Tcte1 (T-complex-associated testis expressed 1 (Predicted)) in Rattus norvegicus [D3ZQW5]

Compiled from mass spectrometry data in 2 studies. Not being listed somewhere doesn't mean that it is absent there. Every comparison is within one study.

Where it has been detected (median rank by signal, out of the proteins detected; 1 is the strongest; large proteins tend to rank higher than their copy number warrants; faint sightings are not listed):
spermatocytes	no. 1700 of 4300 (1 study)
spermatids	no. 1900 of 4200 (1 study)
testis	no. 2700 of 5600 (1 study)